Title: Homo sapiens Ubiquitin domain-containing protein 2 (UBTD2) [Q8WUN7]

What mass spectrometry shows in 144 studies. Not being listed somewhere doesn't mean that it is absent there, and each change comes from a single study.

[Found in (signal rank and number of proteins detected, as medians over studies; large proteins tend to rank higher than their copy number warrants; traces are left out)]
- soleus muscle: rank 1900 of 5800 (1 study)
- germinal vesicle oocytes: rank 2000 of 6000 (1 study)
- IMR-90 cells: rank 2300 of 7500 (1 study)
- sperm: rank 2300 of 5000 (5 studies, 1100 to 2700)
- stem cell-derived islets: rank 2200 of 4700 (1 study)
- Hs 578T cells: rank 2500 of 5500 (1 study)
- iPSC-derived neuronal cells: rank 3000 of 7600 (1 study)
- cultured adipocytes: rank 2700 of 6000 (1 study)
- BT-549 cells: rank 3100 of 7500 (1 study)
- cerebellum: rank 2000 of 3300 (2 studies, 1800 to 2300)
- HK-2 cells (Homo sapiens with Severe acute respiratory syndrome coronavirus 2): rank 2500 of 4300 (1 study)
- MFM223 and MDA-MB-231 cells: rank 3300 of 6900 (1 study)
- MDA-MB-231 cells: rank 3300 of 6400 (3 studies, 2300 to 6100)
- ARPE-19 cells: rank 3700 of 8300 (1 study)
- iPSC-derived cardiomyocytes: rank 4300 of 11000 (1 study)
- ovarian tumor: rank 3900 of 8900 (1 study)
- cortical organoids: rank 3200 of 5500 (2 studies, 2900 to 3500)
- Flp-In T-REx 293 cells: rank 4000 of 8300 (1 study)
- synovial membrane: rank 3600 of 7000 (1 study)
- colon organoids: rank 3600 of 6800 (1 study)
- iPSC-derived dopaminergic neurons: rank 4200 of 8800 (1 study)
- KBM-7 cells: rank 3900 of 7500 (1 study)
- articular chondrocytes: rank 3800 of 7200 (1 study)
- trophectoderm-like cells: rank 4300 of 8600 (1 study)
- kidney: rank 3700 of 6400 (1 study)
- bone marrow mesenchymal stromal cells: rank 3600 of 5800 (1 study)
- HMC3 cells: rank 4300 of 8200 (1 study)
- SW620 cells: rank 4000 of 7200 (1 study)
- medulloblastoma tumor: rank 4300 of 8300 (1 study)
- dermal fibroblasts: rank 3600 of 5700 (1 study)
- prefrontal cortex: rank 4500 of 8500 (1 study)
- cerebral cortex: rank 3800 of 6100 (2 studies, 3200 to 4300)
- blastocyst: rank 3700 of 5800 (1 study)
- HEK293 cells: rank 4200 of 7300 (8 studies, middle half 3800 to 4800)
- induced neurons: rank 4300 of 7600 (3 studies, 3900 to 4700)
- Caco-2 cells: rank 4200 of 7400 (1 study)
- iPSC-derived neurons: rank 4100 of 6900 (3 studies, 3100 to 4300)
- renal proximal tubular epithelial cells (Homo sapiens with BK polyomavirus): rank 4300 of 7500 (1 study)
- PC-3 cells: rank 4300 of 7600 (3 studies, 2700 to 5200)
- differentiated neural progenitor cells: rank 3800 of 5900 (1 study)
- hESC-derived organoids: rank 4200 of 7200 (1 study)
- Huh7 cells: rank 4300 of 7600 (5 studies, 3100 to 6200)
- HEK293T cells: rank 4400 of 7800 (6 studies, 3000 to 6700)
- Caco-2 cells (Homo sapiens with Severe acute respiratory syndrome coronavirus 2): rank 4300 of 7400 (1 study)
- Huh7 cells (Homo sapiens with Severe acute respiratory syndrome coronavirus 2): rank 4400 of 7600 (1 study)
- Calu-3 cells (Homo sapiens with Severe acute respiratory syndrome coronavirus 2): rank 4300 of 7400 (1 study)
- synovial fibroblasts: rank 3900 of 6000 (1 study)
- Calu-3 cells: rank 4300 of 7400 (1 study)
- renal proximal tubular epithelial cells: rank 4400 of 7500 (1 study)
- MDA-MB-468 cells: rank 4200 of 6700 (1 study)
- HAP1 cells: rank 4500 of 7800 (2 studies, 3200 to 5900)
- medulloblastoma: rank 4500 of 7700 (2 studies, 4300 to 4800)
- MCF10A cells: rank 4700 of 7800 (2 studies, 3500 to 5900)
- N/TERT-1 keratinocytes: rank 4400 of 6900 (1 study)
- U2OS cells: rank 4500 of 7300 (4 studies, 3200 to 6700)
- THP-1 cells: rank 4200 of 6200 (1 study)
- 293T cells: rank 4600 of 7600 (1 study)
- cerebral organoids: rank 4700 of 7700 (2 studies, 4300 to 5000)
- neural stem cells: rank 4900 of 8400 (2 studies, 4700 to 5100)
- fibroblasts: rank 4600 of 7200 (2 studies, 4500 to 4700)
- 293T cells (Homo sapiens with Severe acute respiratory syndrome coronavirus 2): rank 4700 of 7600 (1 study)
- iPSC-derived retinal pigment epithelium: rank 4700 of 7600 (1 study)
- 2-cell embryo: rank 4200 of 6100 (1 study)
- BE(2)-C cells: rank 4700 of 7400 (1 study)
- pancreatic cancer cells: rank 4300 of 6300 (1 study)
- mammary xenograft tumor (Homo sapiens with Mus musculus): rank 5000 of 8100 (1 study)
- Ramos cells: rank 4600 of 6800 (1 study)
- SH-SY5Y cells: rank 5000 of 8100 (6 studies, 3900 to 6000)
- urothelial cells (Homo sapiens with BK polyomavirus): rank 4800 of 7500 (1 study)
- iPSC-derived astrocytes (Homo sapiens with JC polyomavirus): rank 4900 of 7600 (1 study)
- NALM-6 cells: rank 5100 of 8100 (1 study)
- urothelial cells: rank 4900 of 7500 (1 study)
- fibroblasts (Homo sapiens with Human betaherpesvirus 5): rank 4700 of 6900 (1 study)
- HepG2 cells: rank 5400 of 8500 (3 studies, 4800 to 5500)
- RC-K8 cells: rank 5200 of 7800 (1 study)
- BT-20 cells: rank 5400 of 8100 (1 study)
- induced pluripotent stem cells: rank 5400 of 8000 (4 studies, 5100 to 5900)
- colorectal tumor: rank 6100 of 10000 (1 study)
- HMy2.C1R cells: rank 5400 of 7700 (1 study)
- embryoid bodies: rank 6000 of 9500 (1 study)
- iPSC-derived neural cells: rank 5600 of 8300 (1 study)
- HCT116 cells: rank 5700 of 8700 (2 studies, 5300 to 6200)
- foreskin fibroblasts: rank 5900 of 9000 (1 study)
- embryonic stem cells: rank 6000 of 9000 (1 study)
- prostate cancer cells: rank 6300 of 9600 (1 study)
- A375 cells: rank 6200 of 9000 (1 study)
- SK-MEL-28 cells: rank 6900 of 11000 (1 study)
- Merkel cell carcinoma xenograft tumor (Homo sapiens with Mus musculus): rank 7200 of 11000 (1 study)
- 1321N1 cells: rank 7400 of 11000 (1 study)

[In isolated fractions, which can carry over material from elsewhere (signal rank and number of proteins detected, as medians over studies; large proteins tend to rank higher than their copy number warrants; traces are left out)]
- NB-EBC1 cells, plasma membrane: rank 620 of 5000 (1 study)
- NLF cells, plasma membrane: rank 640 of 4300 (1 study)
- Jurkat cells, SMA-resistant membranes: rank 380 of 1500 (1 study)
- SH-SY5Y cells, plasma membrane: rank 710 of 4600 (1 study)
- HEK293T cells, extracellular vesicles: rank 680 of 4200 (1 study)
- KG-1a cells, SMA-resistant membranes: rank 720 of 2700 (1 study)
- neuroblastoma xenograft, plasma membrane: rank 950 of 4300 (1 study)
- Kelly cells, plasma membrane: rank 860 of 3400 (1 study)
- NBL-S cells, plasma membrane: rank 1300 of 4800 (1 study)
- IMR-5 cells, plasma membrane: rank 1300 of 4500 (1 study)
- NGP cells, plasma membrane: rank 1600 of 5500 (1 study)

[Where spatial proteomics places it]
- plasma membrane (UniProt gives cytoplasm): liver, HEK293 cells, SGBS preadipocytes

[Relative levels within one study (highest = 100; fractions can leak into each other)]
- endometrium cancer cell lines 100, ovary cancer cell lines 94, soft tissue cancer cell lines 87, autonomic ganglia cancer cell lines 78, down to prostate cancer cell lines 46
- MDA-MB-157 cells 100, SUM149PT cells 80, CAL-51 cells 68, BT-20 cells 63, down to HCC38 cells 54
- HCC1599 cells 100, BT-549 cells 76, HCC1937 cells 72, MDA-MB-468 cells 69, down to HCC2157 cells 51

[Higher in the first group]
- primary B cells isolated from human peripheral blood and cultured; EBV infection (4 days) vs uninfected: 2x (n=3)
- primary B cells isolated from human peripheral blood and cultured; EBV infection (7 days) vs uninfected: 2x (n=3)
- primary normal human bronchial epithelial cells (NHBE) grown in culture; SARS-CoV-2 infection vs mock, both vehicle-treated: 1.8x (n=6)
- 10-week cortical organoids differentiated from human induced pluripotent stem cells vs human induced pluripotent stem cells (UCLiOO017-A-1 line); cortical organoids (IDMA medium) vs undifferentiated iPSCs: 2.6x (n=3)
- cultured human cells; FBL knockdown vs scrambled control, 96 h: 1.3x (n=3)
- cultured human cells; STM METTL3 inhibitor vs DMSO: 1.4x (n=4)
- human neural stem cells differentiated in culture for 14 days vs human neural stem cells in culture; 14 days of differentiation (PBS) vs undifferentiated: 2.4x (n=3)
- patient-derived GNS166 glioma stem cells cultured as adherent neural stem cell cultures; 5 µM FRB44 vs untreated: 2.1x (n=4)
- extracellular vesicles from human HEK-293T cells; TSPAN2 overexpression vs CD63 overexpression: 1.5x (n=3)
- human HEK293T cells; cPDS vs untreated: 1.9x (n=5)
- human HEK293T cells; abasic-modified miR-34a vs negative control siRNA: 2x (n=5)
- proliferative early-passage human IMR90 lung fibroblasts; serum starvation (0.01% FBS, 1 day) vs complete medium: 1.9x (n=3)
- H9 human embryonic stem cells differentiating into induced neurons by NGN2 induction; day 2 vs day 0 of neuronal differentiation: 1.4x (n=2)
- H9 human embryonic stem cells differentiating into induced neurons by NGN2 induction; day 4 vs day 0 of neuronal differentiation: 1.7x (n=2)
- H9 human embryonic stem cells differentiating into induced neurons by NGN2 induction; day 6 vs day 0 of neuronal differentiation: 2.1x (n=2)
- H9 human embryonic stem cells differentiating into induced neurons by NGN2 induction; day 8 vs day 0 of neuronal differentiation: 1.8x (n=2); this study has 2 more such comparisons
- human iPSC-derived cells carrying doxycycline-inducible NGN2, cultured feeder-free; day 7 of neuronal induction vs undifferentiated iPSCs: 2.4x (n=3)
- human iPSC-derived cells carrying doxycycline-inducible NGN2, cultured feeder-free; day 14 of neuronal induction vs undifferentiated iPSCs: 2.8x (n=3)
- human induced pluripotent stem cells differentiated into keratinocytes in culture; day 17 of differentiation vs day 0: 1.7x (n=5)
- human KOLF2.1J iPSCs differentiated into neurons in culture; day 21 of neuronal differentiation vs undifferentiated iPSCs: 3.2x (n=5)
- human KOLF2.1J iPSCs differentiated into neurons in culture; day 28 of neuronal differentiation vs undifferentiated iPSCs: 2.9x (n=5)
- human Ff-I01 iPSCs differentiated into hepatocyte-like cells in 2D culture; day 7 of differentiation vs day 0 iPSCs: 1.3x (n=3)
- human Ff-I01 iPSCs differentiated into hepatocyte-like cells in 2D culture; day 9 of differentiation vs day 0 iPSCs: 1.4x (n=3)
- human Ff-I01 iPSCs differentiated into hepatocyte-like cells in 2D culture; day 11 of differentiation vs day 0 iPSCs: 1.6x (n=3)
- human Ff-I01 iPSCs differentiated into hepatocyte-like cells in 2D culture; day 13 of differentiation vs day 0 iPSCs: 2.4x (n=3); this study has 2 more such comparisons
- immortalized human KM155C25 skeletal muscle satellite cells; differentiation day 2 (48 h) vs proliferating myoblasts (day -1): 1.3x (n=3)
- immortalized human KM155C25 skeletal muscle satellite cells; differentiation day 3 (72 h) vs proliferating myoblasts (day -1): 1.4x (n=3)
- immortalized human KM155C25 skeletal muscle satellite cells; differentiation day 4 (96 h) vs proliferating myoblasts (day -1): 1.5x (n=3)
- human LUHMES cells differentiated towards neurons in culture; day 15 of differentiation vs day 0, wild type: 2.9x (n=3)
- human MCF7 breast cancer cells; STARD7 shRNA knockdown vs control shRNA: 1.8x (n=3)
- human PANC-1 pancreatic cancer cells; RMC-7977 (168 h) vs DMSO: 1.8x (n=3)
- human ReNcell neural stem cells differentiated into neurons; day 8 vs day 0 of neuronal induction, 2D culture: 1.4x (n=2)
- human SH-SY5Y neuroblastoma cells; differentiated vs undifferentiated, wild type: 2.5x (n=3)
- human SH-SY5Y neuroblastoma cells; retinoic acid in 10% FBS for 6 days vs undifferentiated: 2.3x (n=3)
- human SH-SY5Y neuroblastoma cells; differentiation for 10 days vs undifferentiated, wild type: 1.8x (n=3)
- human pluripotent stem cells differentiating into cerebral organoids; 4 days vs 0 min of differentiation: 1.4x (n=4)
- human pluripotent stem cells differentiating into cerebral organoids; 8 days vs 0 min of differentiation: 1.7x (n=4)
- human U251 glioblastoma cells under continuous temozolomide treatment; temozolomide for 6 days vs untreated: 1.8x (n=5)

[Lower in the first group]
- human 22Rv1 prostate cancer cells vs human RWPE-1 benign prostate epithelial cells; 22Rv1 prostate cancer cells vs benign RWPE-1 cells, both in MEM: quantified only in RWPE-1 MEM (n=3)
- adrenal gland tissue from children; adrenocortical tumour vs normal adrenal tissue: 2.1x (n=32)
- extracellular vesicles isolated from human amniotic fluid; term vs second trimester gestation: 1.5x (n=6)
- human HCC827 lung adenocarcinoma cells; gefitinib-resistant HCC827/GR vs parental HCC827: 1.5x (n=3)
- human induced pluripotent stem cells 201B7 vs human dermal fibroblasts HDF1388 in culture; iPSC 201B7 vs parental dermal fibroblasts: 1.8x (n=3)
- small extracellular vesicles from the supernatant of human iPSC-derived astrocytes; TNFα and IL-1β stimulation (14 days) vs unstimulated: 1.8x (n=5)
- human Ff-I01 iPSCs differentiated into hepatocyte-like cells in 2D culture; day 4 of differentiation vs day 0 iPSCs: 1.4x (n=2)
- human LNCaP prostate cancer cells vs human RWPE-1 benign prostate epithelial cells; LNCaP prostate cancer cells vs benign RWPE-1 cells, both in MEM: quantified only in RWPE-1 MEM (n=3)
- human MCF-7 breast cancer cells FACS-sorted from 3D spheroids; co-culture with neural progenitor cells vs spheroids alone: 1.5x (n=4)
- human MCF7 breast cancer cells; long-term estrogen deprivation vs parental regular medium: 1.7x (n=3)

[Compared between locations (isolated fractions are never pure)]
- extracellular vesicles from conditioned medium of human Jurkat cells; 30,000 g pellet vs 10,000 g pellet: 1.8x higher (n=3)
- extracellular vesicles from conditioned medium of human Jurkat cells; 100,000 g pellet vs 10,000 g pellet: 2.8x higher (n=3)